== Proximity partners of the RAF1 catalytic domain-TurboID versus GFP-TurboID in human cells in full medium ==

The RAF1 catalytic domain lacks the N-terminal regulatory region, which includes the RAS-binding domain and normally keeps the kinase autoinhibited, so it is constitutively active. Fused to the biotin ligase TurboID and induced with doxycycline in human cultured cells in full medium, it biotinylated nearby proteins during a short biotin pulse. Streptavidin pull-downs were compared with a GFP-TurboID control.

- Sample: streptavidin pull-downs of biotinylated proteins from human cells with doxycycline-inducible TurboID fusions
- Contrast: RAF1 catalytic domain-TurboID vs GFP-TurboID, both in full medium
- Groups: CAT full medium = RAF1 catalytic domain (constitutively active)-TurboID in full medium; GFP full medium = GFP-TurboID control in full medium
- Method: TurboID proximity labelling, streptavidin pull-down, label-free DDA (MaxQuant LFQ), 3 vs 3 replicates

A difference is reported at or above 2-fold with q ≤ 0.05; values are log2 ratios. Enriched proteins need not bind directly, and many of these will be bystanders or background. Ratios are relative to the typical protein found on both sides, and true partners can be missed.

Of 2527 proteins compared, 262 were enriched.

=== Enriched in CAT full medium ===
AIP: +4.3, 3/3 agree, q=1e-05; CDC37: +3.7, 3/3 agree, q=6e-06; RAF1: +3.7, 3/3 agree, q=6e-06; TTC9C: +3.1, 3/3 agree, q=9e-05; YEATS2: +3.0, 3/3 agree, q=2e-05; TTC4: +3.0, 3/3 agree, q=9e-05; COPE: +2.9, 3/3 agree, q=0.0001; MVB12A: +2.8, 3/3 agree, q=0.0001; IREB2: +2.8, 3/3 agree, q=0.002; KAT14: +2.7, 3/3 agree, q=3e-05; CNOT7: +2.6, 3/3 agree, q=0.0001; MRPS35: +2.5, 3/3 agree, q=9e-05; DNAAF10: +2.4, 3/3 agree, q=4e-05; MTMR4: +2.4, 3/3 agree, q=0.0005; SPAG1: +2.3, 3/3 agree, q=0.0001; MRPS27: +2.3, 3/3 agree, q=0.0001; PFAS: +2.3, 3/3 agree, q=4e-05; USP11: +2.3, 3/3 agree, q=0.0001; KBTBD6: +2.2, 3/3 agree, q=0.0003; URI1: +2.2, 3/3 agree, q=0.0008; DIS3L: +2.2, 3/3 agree, q=0.001.
MAP2K1: +2.2, 3/3 agree, q=0.0002; RADX: +2.2, 3/3 agree, q=3e-05; RPAP1: +2.1, 3/3 agree, q=0.0001; CTNNB1: +2.1, 3/3 agree, q=9e-05; GOLGA3: +2.1, 3/3 agree, q=0.0002; DENND4C: +2.1, 3/3 agree, q=9e-05; NAP1L1: +2.1, 3/3 agree, q=0.002; GPN1: +2.1, 3/3 agree, q=8e-05; SACS: +2.1, 3/3 agree, q=0.0009; PIK3R3: +2.0, 3/3 agree, q=9e-05; GRK2: +2.0, 3/3 agree, q=0.0006; CLSPN: +2.0, 3/3 agree, q=0.0007; MRPS28: +2.0, 3/3 agree, q=0.0004; MAP2K2: +2.0, 3/3 agree, q=9e-05; PLCH1: +2.0, 3/3 agree, q=0.0001; PARP4: +2.0, 3/3 agree, q=5e-05; CDR2: +2.0, 3/3 agree, q=0.006; STRIP1: +1.9, 3/3 agree, q=6e-05; TADA3: +1.9, 3/3 agree, q=9e-05; DNA2: +1.9, 3/3 agree, q=9e-05; PDRG1: +1.9, 3/3 agree, q=0.001.
C2CD3: +1.9, 3/3 agree, q=0.0001; TTC12: +1.9, 3/3 agree, q=0.0004; BCCIP: +1.9, 3/3 agree, q=0.002; MRPS31: +1.9, 3/3 agree, q=0.0004; RPAP3: +1.9, 3/3 agree, q=3e-05; DMXL2: +1.8, 3/3 agree, q=0.0005; SGF29: +1.8, 3/3 agree, q=0.0008; GLMN: +1.8, 3/3 agree, q=0.0001; NUP155: +1.8, 3/3 agree, q=0.001; MRPS10: +1.8, 3/3 agree, q=0.0007; USP33: +1.8, 3/3 agree, q=0.004; PIH1D1: +1.8, 3/3 agree, q=4e-05; ASDURF: +1.8, 3/3 agree, q=0.0002; MRPS25: +1.8, 3/3 agree, q=0.0003; MRPS23: +1.7, 3/3 agree, q=0.0003; POLR2B: +1.7, 3/3 agree, q=8e-05; SUGT1: +1.7, 3/3 agree, q=8e-05; MRPS18B: +1.7, 3/3 agree, q=9e-05; ILK: +1.7, 3/3 agree, q=0.0001; AFG2A: +1.7, 3/3 agree, q=0.0006; CACYBP: +1.7, 3/3 agree, q=0.0003.
UBA6: +1.7, 3/3 agree, q=0.0002; DLG5: +1.7, 3/3 agree, q=0.0009; ASRGL1: +1.7, 3/3 agree, q=0.004; PIK3R2: +1.7, 3/3 agree, q=0.0009; AAR2: +1.7, 3/3 agree, q=0.0004; FKBP4: +1.6, 3/3 agree, q=9e-05; PFDN6: +1.6, 3/3 agree, q=0.0004; MRPS34: +1.6, 3/3 agree, q=0.0004; USP47: +1.6, 3/3 agree, q=0.0005; PTCD3: +1.6, 3/3 agree, q=0.0001; BAG2: +1.6, 3/3 agree, q=0.0008; METTL13: +1.6, 3/3 agree, q=0.0004; ANKRD27: +1.6, 2/2 agree, q=0.01; MTR: +1.6, 3/3 agree, q=4e-05; TTC1: +1.6, 3/3 agree, q=0.0002; RBBP7: +1.6, 3/3 agree, q=0.0001; STMN3: +1.6, 3/3 agree, q=0.0009; KIZ: +1.6, 3/3 agree, q=0.0004; MSTO1: +1.5, 3/3 agree, q=0.0007; PSMD11: +1.5, 3/3 agree, q=0.003; NUDC: +1.5, 3/3 agree, q=0.0002.
POLR3B: +1.5, 3/3 agree, q=0.0001; RSU1: +1.5, 3/3 agree, q=0.0001; TUBA1C: +1.5, 3/3 agree, q=0.001; CNOT8: +1.5, 3/3 agree, q=0.0006; MRPS6: +1.5, 3/3 agree, q=9e-05; LRIG3: +1.5, 3/3 agree, q=0.002; CDC25C: +1.5, 3/3 agree, q=0.0005; EDRF1: +1.5, 3/3 agree, q=0.0001; ERCC2: +1.5, 3/3 agree, q=0.003; RASAL2: +1.5, 3/3 agree, q=0.0001; MRPS22: +1.5, 3/3 agree, q=0.0005; RAP2C: +1.5, 3/3 agree, q=0.02; ABCF3: +1.4, 3/3 agree, q=0.001; ESPL1: +1.4, 3/3 agree, q=0.0005; PDCL: +1.4, 3/3 agree, q=0.004; TAF7: +1.4, 3/3 agree, q=0.0007; MTMR1: +1.4, 3/3 agree, q=0.0003; ZC3H7B: +1.4, 3/3 agree, q=0.01; SPG11: +1.4, 3/3 agree, q=0.002; RNF10: +1.4, 3/3 agree, q=0.0005; FIGNL1: +1.4, 3/3 agree, q=0.0005.
IRS4: +1.4, 3/3 agree, q=0.003; ARMCX5: +1.4, 3/3 agree, q=0.0003; CNOT2: +1.4, 3/3 agree, q=0.002; OGT: +1.4, 3/3 agree, q=0.0003; ABRAXAS2: +1.4, 3/3 agree, q=0.0005; POLR3A: +1.4, 3/3 agree, q=0.0001; LSG1: +1.4, 3/3 agree, q=0.0008; AP4E1: +1.4, 3/3 agree, q=0.002; C1QBP: +1.4, 3/3 agree, q=0.02; RPL30: +1.4, 3/3 agree, q=0.02; CNOT11: +1.4, 3/3 agree, q=0.0003; PPIP5K2: +1.4, 3/3 agree, q=0.001; CEP44: +1.4, 3/3 agree, q=0.001; SHMT1: +1.4, 3/3 agree, q=0.001; DCAF1: +1.3, 3/3 agree, q=0.002; BICD1: +1.3, 3/3 agree, q=0.001; SIK2: +1.3, 3/3 agree, q=0.0004; TTC27: +1.3, 3/3 agree, q=0.0008; PRR14L: +1.3, 3/3 agree, q=0.0004; TDRD3: +1.3, 3/3 agree, q=0.0004; SRCAP: +1.3, 3/3 agree, q=0.001.
RIC8A: +1.3, 3/3 agree, q=0.0008; HSP90AA1: +1.3, 3/3 agree, q=0.0002; CEP95: +1.3, 3/3 agree, q=0.0005; DNAJC12: +1.3, 3/3 agree, q=0.005; VPS13A: +1.3, 3/3 agree, q=0.0006; SMN1: +1.3, 3/3 agree, q=0.0008; BABAM2: +1.3, 3/3 agree, q=0.001; MRPS26: +1.3, 3/3 agree, q=0.0007; CTU2: +1.3, 3/3 agree, q=0.001; PEX1: +1.3, 3/3 agree, q=0.0004; ICE2: +1.3, 3/3 agree, q=0.0003; DNAJC21: +1.3, 3/3 agree, q=0.001; STUB1: +1.3, 3/3 agree, q=0.005; STAT2: +1.3, 3/3 agree, q=0.0002; LLGL1: +1.3, 3/3 agree, q=0.003; DENND6A: +1.3, 3/3 agree, q=0.0003; GEN1: +1.3, 3/3 agree, q=0.0005; CDKAL1: +1.3, 3/3 agree, q=0.0002; BAIAP2: +1.3, 3/3 agree, q=0.001; PFDN1: +1.3, 3/3 agree, q=0.002; ARHGEF12: +1.2, 3/3 agree, q=0.001.
AFG2B: +1.2, 3/3 agree, q=0.002; KIAA0232: +1.2, 3/3 agree, q=0.001; TRIM26: +1.2, 3/3 agree, q=0.01; KCTD3: +1.2, 3/3 agree, q=0.004; ANAPC1: +1.2, 3/3 agree, q=0.001; TANGO6: +1.2, 3/3 agree, q=0.001; ANKRD52: +1.2, 3/3 agree, q=0.0005; MAP9: +1.2, 2/2 agree, q=0.004; SIPA1L1: +1.2, 3/3 agree, q=0.007; PPFIBP1: +1.2, 3/3 agree, q=0.002; TGS1: +1.2, 3/3 agree, q=0.006; SKA3: +1.2, 3/3 agree, q=0.002; WDR62: +1.2, 3/3 agree, q=0.0003; ATIC: +1.2, 3/3 agree, q=0.05; ECD: +1.2, 3/3 agree, q=0.0005; CLNS1A: +1.2, 3/3 agree, q=0.006; JAK1: +1.2, 3/3 agree, q=0.0004; SPECC1L: +1.2, 3/3 agree, q=0.0002; MAGOHB: +1.2, 3/3 agree, q=0.001; CEP162: +1.2, 3/3 agree, q=0.007; MTRR: +1.2, 3/3 agree, q=0.003.
POLE: +1.2, 3/3 agree, q=0.0004; BLTP3B: +1.2, 3/3 agree, q=0.002; DMXL1: +1.2, 3/3 agree, q=0.006; IFT172: +1.2, 3/3 agree, q=0.003; SNX5: +1.2, 3/3 agree, q=0.002; FTSJ1: +1.2, 3/3 agree, q=0.001; GOPC: +1.2, 3/3 agree, q=0.001; PRMT5: +1.2, 3/3 agree, q=0.0002; ZNG1E/ZNG1C/ZNG1F: +1.2, 3/3 agree, q=0.001; BRCC3: +1.1, 3/3 agree, q=0.0009; PDCD5: +1.1, 3/3 agree, q=0.002; KMT2D: +1.1, 3/3 agree, q=0.001; WASHC3: +1.1, 3/3 agree, q=0.02; PFDN2: +1.1, 3/3 agree, q=0.001; DAP3: +1.1, 3/3 agree, q=0.001; SEPTIN3: +1.1, 3/3 agree, q=0.01; SCLT1: +1.1, 3/3 agree, q=0.007; NISCH: +1.1, 3/3 agree, q=0.0003; RABGEF1: +1.1, 3/3 agree, q=0.01; SYNJ1: +1.1, 3/3 agree, q=0.006; SSX2IP: +1.1, 3/3 agree, q=0.0003.
MDN1: +1.1, 3/3 agree, q=0.002; CELF1: +1.1, 3/3 agree, q=0.004; TRRAP: +1.1, 3/3 agree, q=0.004; WDR6: +1.1, 3/3 agree, q=0.0005; PANK4: +1.1, 3/3 agree, q=0.009; APC: +1.1, 3/3 agree, q=0.0007; SKIC2: +1.1, 3/3 agree, q=0.0007; NCOA4: +1.1, 3/3 agree, q=0.001; VPS28: +1.1, 3/3 agree, q=0.009; USP9X: +1.1, 3/3 agree, q=0.001; ZWINT: +1.1, 3/3 agree, q=0.007; IFT27: +1.1, 3/3 agree, q=0.0007; BRIP1: +1.1, 3/3 agree, q=0.0005; TTLL4: +1.1, 3/3 agree, q=0.0003; PPP6R2: +1.1, 3/3 agree, q=0.001; RASSF5: +1.1, 3/3 agree, q=0.003; PDZRN3: +1.1, 3/3 agree, q=0.003; YTHDC2: +1.1, 3/3 agree, q=0.002; MED4: +1.1, 3/3 agree, q=0.001; KIF20B: +1.1, 3/3 agree, q=0.001; TFG: +1.1, 3/3 agree, q=0.0005.
PPP6R1: +1.1, 3/3 agree, q=0.0002; POLR2E: +1.1, 3/3 agree, q=0.0004; FLII: +1.1, 3/3 agree, q=0.0005; FAM193A: +1.0, 3/3 agree, q=0.002; EIF2A: +1.0, 3/3 agree, q=0.0004; ARL15: +1.0, 3/3 agree, q=0.01; ERBIN: +1.0, 3/3 agree, q=0.001; CPAP: +1.0, 3/3 agree, q=0.008; CDCA8: +1.0, 3/3 agree, q=0.02; PPP6R3: +1.0, 3/3 agree, q=0.0006; CMTR1: +1.0, 3/3 agree, q=0.004; OSBPL11: +1.0, 3/3 agree, q=0.0003; RPAP2: +1.0, 3/3 agree, q=0.0006; PPP6C: +1.0, 3/3 agree, q=0.0004; STAM: +1.0, 3/3 agree, q=0.004; BORA: +1.0, 3/3 agree, q=0.006; OIP5: +1.0, 3/3 agree, q=0.008; USP5: +1.0, 3/3 agree, q=0.004; COMMD3: +1.0, 3/3 agree, q=0.007; ABCE1: +1.0, 3/3 agree, q=0.0008; NUBP2: +1.0, 3/3 agree, q=0.005.
MTOR: +1.0, 3/3 agree, q=0.0005; UTP14A: +1.0, 3/3 agree, q=0.002; DENND4A: +1.0, 3/3 agree, q=0.002; IFT74: +1.0, 3/3 agree, q=0.0004; CNOT3: +1.0, 3/3 agree, q=0.001; MTUS1: +1.0, 3/3 agree, q=0.0009; DVL3: +1.0, 3/3 agree, q=0.004; PIK3R1: +1.0, 3/3 agree, q=0.0005; CCDC138: +1.0, 3/3 agree, q=0.004; GPRASP2: +1.0, 3/3 agree, q=0.002; FGD1: +1.0, 3/3 agree, q=0.005; WDR91: +1.0, 3/3 agree, q=0.002; SKIC3: +1.0, 3/3 agree, q=0.002.

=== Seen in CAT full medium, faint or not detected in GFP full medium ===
ZZEF1: 3/3 replicates; TNRC6C: 3/3 replicates; MRPS16: 3/3 replicates; PDCD2L: 3/3 replicates; GLCCI1: 3/3 replicates; DCAF8: 3/3 replicates; CEP68: 3/3 replicates; WDR48: 3/3 replicates; WRAP73: 3/3 replicates; POLR2C: 3/3 replicates; MRPS33: 3/3 replicates; TUBE1: 3/3 replicates; NHP2: 3/3 replicates; DFFA: 3/3 replicates; ZFYVE26: 3/3 replicates.
TAOK1: 3/3 replicates; PPID: 3/3 replicates; TADA1: 3/3 replicates.

HSP90 co-chaperones (AIP, CDC37, TTC4) and MEK1 are enriched, but the list also contains nuclear and transcription-related proteins such as RPAP1, POLR2C and YEATS2. Because the fragment lacks the regulatory region, its location in the cell may differ from the full-length kinase, so some of these neighbours may reflect where the fragment goes rather than normal RAF1 partners.